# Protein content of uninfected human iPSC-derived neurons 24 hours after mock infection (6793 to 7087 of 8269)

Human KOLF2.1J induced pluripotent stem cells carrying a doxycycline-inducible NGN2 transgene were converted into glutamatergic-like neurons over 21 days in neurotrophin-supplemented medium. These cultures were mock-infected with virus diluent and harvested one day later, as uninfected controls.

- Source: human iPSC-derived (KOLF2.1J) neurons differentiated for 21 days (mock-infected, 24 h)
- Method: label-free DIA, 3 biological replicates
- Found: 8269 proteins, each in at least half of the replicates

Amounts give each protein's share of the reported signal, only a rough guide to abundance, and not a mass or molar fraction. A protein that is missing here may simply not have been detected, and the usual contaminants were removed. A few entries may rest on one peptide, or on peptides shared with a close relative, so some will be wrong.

rank,gene,protein_id,abundance (ppm)
6793,INHBE,P58166,3.4
6794,KNOP1,Q1ED39,3.4
6795,ZDHHC9,Q9Y397,3.4
6796,POGK,Q9P215,3.4
6797,BRF1,Q92994,3.4
6798,IMMP2L,Q96T52,3.4
6799,MTFMT,Q96DP5,3.4
6800,SLC37A1,P57057,3.4
6801,ALKBH7,Q9BT30,3.3
6802,GPC4,O75487,3.3
6803,BBS9,Q3SYG4,3.3
6804,PTPDC1,A2A3K4,3.3
6805,EZH2,Q15910,3.3
6806,SLC4A3,P48751,3.3
6807,ROS1,P08922,3.3
6808,SLC31A1,O15431,3.3
6809,WDR59,Q6PJI9,3.3
6810,FAM131B,Q86XD5,3.3
6811,ADGRB1,O14514,3.3
6812,SVIP,Q8NHG7,3.3
6813,N4BP2,Q86UW6,3.3
6814,TBC1D2B,Q9UPU7,3.3
6815,UAP1L1,Q3KQV9,3.3
6816,BIVM,Q86UB2,3.3
6817,GPALPP1,Q8IXQ4,3.3
6818,PCNX3,Q9H6A9,3.3
6819,STAT5A,P42229,3.3
6820,RUNDC1,Q96C34,3.3
6821,ERBIN,Q96RT1,3.3
6822,MMP17,Q9ULZ9,3.3
6823,IL6ST,P40189,3.3
6824,C3orf33,Q6P1S2,3.3
6825,NRN1,Q9NPD7,3.3
6826,MKS1,Q9NXB0,3.3
6827,ERCC6,P0DP91,3.3
6828,MMADHC,Q9H3L0,3.3
6829,ABCC5,O15440,3.3
6830,RTN4R,Q9BZR6,3.3
6831,ABCA7,Q8IZY2,3.3
6832,SAP30,O75446,3.3
6833,CHD5,Q8TDI0,3.3
6834,MRPS18C,Q9Y3D5,3.3
6835,LIX1L,Q8IVB5,3.2
6836,CDKN2D,P55273,3.2
6837,RGS6,P49758,3.2
6838,CCDC120,Q96HB5,3.2
6839,TADA3,O75528,3.2
6840,ERCC5,P28715,3.2
6841,MCF2L2,Q86YR7,3.2
6842,POLR2D,O15514,3.2
6843,ASNSD1,Q9NWL6,3.2
6844,DAB1,O75553,3.2
6845,NXPH2/NXPH1,O95156,3.2
6846,UVRAG,Q9P2Y5,3.2
6847,CFAP36,Q96G28,3.2
6848,PIGX,Q8TBF5,3.2
6849,ANKRD27,Q96NW4,3.2
6850,TNFRSF1A,P19438,3.2
6851,PLEKHG2,Q9H7P9,3.2
6852,MMP24,Q9Y5R2,3.2
6853,ZNF800,Q2TB10,3.2
6854,PHF10,Q8WUB8,3.2
6855,MATCAP1,Q68EN5,3.2
6856,DNAL4,O96015,3.2
6857,PRKRIP1,Q9H875,3.2
6858,RYBP,Q8N488,3.2
6859,BEND5,Q7L4P6,3.2
6860,FIZ1,Q96SL8,3.2
6861,DNMT3B,Q9UBC3,3.2
6862,CHD6,Q8TD26,3.2
6863,COL4A5/COL4A1,P29400,3.2
6864,N4BP3,O15049,3.2
6865,OSBPL3,Q9H4L5,3.2
6866,MKRN1,Q9UHC7,3.2
6867,SRRM4,A7MD48,3.2
6868,ANXA11,P50995,3.2
6869,SS18L1,O75177,3.2
6870,IMPACT,Q9P2X3,3.2
6871,ZDHHC18,Q9NUE0,3.2
6872,LENG8,Q96PV6,3.2
6873,HELZ2,Q9BYK8,3.2
6874,SRPX,P78539,3.2
6875,CCNT2,O60583,3.2
6876,PTPN3,P26045,3.2
6877,CEP152,O94986,3.2
6878,ULK2,Q8IYT8,3.1
6879,SLC35G2,Q8TBE7,3.1
6880,PRMT9,Q6P2P2,3.1
6881,B3GNT2,Q9NY97,3.1
6882,HS3ST2,Q9Y278,3.1
6883,SLC36A4,Q6YBV0,3.1
6884,PIGL,Q9Y2B2,3.1
6885,TRIP11,Q15643,3.1
6886,SLC35A1,P78382,3.1
6887,GLRA2,P23416,3.1
6888,RFX1,P22670,3.1
6889,TTF2,Q9UNY4,3.1
6890,IRF9,Q00978,3.1
6891,DACH2,Q96NX9,3.1
6892,UBE3D,Q7Z6J8,3.1
6893,SLC44A1,Q8WWI5,3.1
6894,KLHDC10,Q6PID8,3.1
6895,CHIC2,Q9UKJ5,3.1
6896,CYP46A1,Q9Y6A2,3.1
6897,CACNB4,O00305,3.1
6898,SNX7,Q9UNH6,3.1
6899,SNAPIN,O95295,3.1
6900,DNAJC27,Q9NZQ0,3.1
6901,ZHX1,Q9UKY1,3.1
6902,ACSF2,Q96CM8,3.1
6903,CANT1,Q8WVQ1,3.1
6904,SLAIN1,Q8ND83,3.1
6905,TAF7,Q15545,3.1
6906,TMEM151A,Q8N4L1,3.1
6907,CD99L2,Q8TCZ2,3.1
6908,DROSHA,Q9NRR4,3.1
6909,DCHS1,Q96JQ0,3.1
6910,IMMP1L,Q96LU5,3.1
6911,SPOUT1,Q5T280,3.1
6912,PCGF2,P35227,3.1
6913,RIT1,Q92963,3.1
6914,PTPN13,Q12923,3.1
6915,CELF6,Q96J87,3.1
6916,WASHC3,Q9Y3C0,3.1
6917,RFX5,P48382,3.1
6918,RAC2,P15153,3.1
6919,PRODH,O43272,3.1
6920,CHRNB3,Q05901,3
6921,HELLS,Q9NRZ9,3
6922,PJA1,Q8NG27,3
6923,SUCO,Q9UBS9,3
6924,BUB1,O43683,3
6925,FGFR1/FGFR3/FGFR4/…,P11362,3
6926,YIPF1,Q9Y548,3
6927,PDSS2,Q86YH6,3
6928,TSPO,P30536,3
6929,PDLIM5,Q96HC4,3
6930,CIZ1,Q9ULV3,3
6931,SHMT1,P34896,3
6932,ADGRA1,Q86SQ6,3
6933,CYB561D2,O14569,3
6934,HTD2,P86397,3
6935,FHIP2B,Q86V87,3
6936,DNAJC28,Q9NX36,3
6937,GMPR,P36959,3
6938,TTC39A,Q5SRH9,3
6939,ATR,Q13535,3
6940,SPATA2,Q9UM82,3
6941,STC1,P52823,3
6942,SLC39A14,Q15043,3
6943,BORCS6,Q96GS4,3
6944,APBB3,O95704,3
6945,PAFAH2,Q99487,3
6946,NUAK1,O60285,3
6947,TRPC4/TRPC5,Q9UBN4,3
6948,CDK14,O94921,3
6949,ADPRM,Q3LIE5,3
6950,TAF5L,O75529,3
6951,PKN2,Q16513,3
6952,PTPRK/PTPRM,Q15262,3
6953,BICD2,Q8TD16,3
6954,CHEK1,O14757,3
6955,ZFP91,Q96JP5,3
6956,DENND6A,Q8IWF6,3
6957,DNAJC21,Q5F1R6,3
6958,SMPD2,O60906,2.9
6959,CASKIN2,Q8WXE0,2.9
6960,NUS1,Q96E22,2.9
6961,PET100,P0DJ07,2.9
6962,BCLAF3,A2AJT9,2.9
6963,DEF8,Q6ZN54,2.9
6964,RGS7BP,Q6MZT1,2.9
6965,PPP4R3B,Q5MIZ7,2.9
6966,SECISBP2L,Q93073,2.9
6967,TMBIM6,P55061,2.9
6968,SLC45A4,Q5BKX6,2.9
6969,ZNF292,O60281,2.9
6970,SNX25,Q9H3E2,2.9
6971,SMAP,O00193,2.9
6972,ZNF330,Q9Y3S2,2.9
6973,RNF146,Q9NTX7,2.9
6974,PPARD,Q03181,2.9
6975,ROR1,Q01973,2.9
6976,CCT6B,Q92526,2.9
6977,TRAF3IP1,Q8TDR0,2.9
6978,STX4,Q12846,2.9
6979,TTC3,P53804,2.9
6980,RAB34,Q9BZG1,2.9
6981,PHOSPHO2,Q8TCD6,2.9
6982,ABHD14A,Q9BUJ0,2.9
6983,ZFX/ZFY,P17010,2.9
6984,AREL1,O15033,2.9
6985,KMT2A,Q03164,2.9
6986,TH,P07101,2.9
6987,CCDC28B,Q9BUN5,2.9
6988,PPP4R4,Q6NUP7,2.9
6989,R3HDM4,Q96D70,2.9
6990,ALKBH2,Q6NS38,2.9
6991,GAS2L3,Q86XJ1,2.9
6992,PIGW,Q7Z7B1,2.8
6993,MNAT1,P51948,2.8
6994,ATF7/ATF2,P17544,2.8
6995,SLC25A42,Q86VD7,2.8
6996,ADCYAP1R1,P41586,2.8
6997,TMEM145,Q8NBT3,2.8
6998,IFI16,Q16666,2.8
6999,STIMATE,Q86TL2,2.8
7000,MFSD6,Q6ZSS7,2.8
7001,VEZF1,Q14119,2.8
7002,GATC,O43716,2.8
7003,LZTS3,O60299,2.8
7004,NFAT5,O94916,2.8
7005,GID8,Q9NWU2,2.8
7006,WDR17,Q8IZU2,2.8
7007,GTF2A1,P52655,2.8
7008,ZWILCH,Q9H900,2.8
7009,TATDN2,Q93075,2.8
7010,FHDC1,Q9C0D6,2.8
7011,NXPH4,O95158,2.8
7012,FASTKD3,Q14CZ7,2.8
7013,CDH8,P55286,2.8
7014,TMEM135,Q86UB9,2.8
7015,PSEN1,P49768,2.8
7016,SFT2D3,Q587I9,2.8
7017,VANGL1,Q8TAA9,2.8
7018,NDST3,O95803,2.8
7019,HOMEZ,Q8IX15,2.8
7020,IKZF4,Q9H2S9,2.8
7021,IQSEC2,Q5JU85,2.8
7022,UBE2T,Q9NPD8,2.8
7023,COA6,Q5JTJ3,2.8
7024,TLNRD1,Q9H1K6,2.8
7025,PRDM10,Q9NQV6,2.8
7026,KLHL7,Q8IXQ5,2.8
7027,THTPA,Q9BU02,2.8
7028,LMTK2,Q8IWU2,2.8
7029,SLC35C2,Q9NQQ7,2.8
7030,FEM1A,Q9BSK4,2.7
7031,ADCY1,Q08828,2.7
7032,DTWD2,Q8NBA8,2.7
7033,C5orf24,Q7Z6I8,2.7
7034,HMGXB4,Q9UGU5,2.7
7035,PRRT3,Q5FWE3,2.7
7036,SRXN1,Q9BYN0,2.7
7037,CKAP2,Q8WWK9,2.7
7038,BRD7,Q9NPI1,2.7
7039,KLHL12,Q53G59,2.7
7040,FBXO31,Q5XUX0,2.7
7041,TRIM25,Q14258,2.7
7042,TIMM10B,Q9Y5J6,2.7
7043,LARP1B,Q659C4,2.7
7044,LRRN1,Q6UXK5,2.7
7045,CRELD2,Q6UXH1,2.7
7046,PRADC1,Q9BSG0,2.7
7047,RIF1,Q5UIP0,2.7
7048,PLCD3,Q8N3E9,2.7
7049,STOX2,Q9P2F5,2.7
7050,CCNT1/CCNT2,O60563,2.7
7051,LIFR,P42702,2.7
7052,EIF2AK3,Q9NZJ5,2.7
7053,NAAA,Q02083,2.7
7054,GPX3,P22352,2.7
7055,WDR25,Q64LD2,2.7
7056,SLC24A2,Q9UI40,2.7
7057,ZNF737,O75373,2.7
7058,LYPD1,Q8N2G4,2.7
7059,RND2,P52198,2.7
7060,SLC19A1,P41440,2.7
7061,PAXIP1,Q6ZW49,2.7
7062,SMC1B,Q8NDV3,2.7
7063,SNX16,P57768,2.7
7064,ST8SIA2,Q92186,2.7
7065,TNRC6C,Q9HCJ0,2.7
7066,TAF2,Q6P1X5,2.7
7067,BAP1,Q92560,2.7
7068,SEMA6C,Q9H3T2,2.7
7069,KCTD3,Q9Y597,2.7
7070,UEVLD,Q8IX04,2.7
7071,ITGA1,P56199,2.6
7072,RNF13,O43567,2.6
7073,POT1,Q9NUX5,2.6
7074,ODF2,Q5BJF6,2.6
7075,PYROXD1,Q8WU10,2.6
7076,NFRKB,Q6P4R8,2.6
7077,CRIM1,Q9NZV1,2.6
7078,JTB,O76095,2.6
7079,TMEM161A,Q9NX61,2.6
7080,S100A13,Q99584,2.6
7081,PAWR,Q96IZ0,2.6
7082,SDF4,Q9BRK5,2.6
7083,DET1,Q7L5Y6,2.6
7084,MYO7B/MYO7A,Q6PIF6,2.6
7085,RNF121/RNF175,Q9H920,2.6
7086,ARMCX6,Q7L4S7,2.6
7087,CABIN1,Q9Y6J0,2.6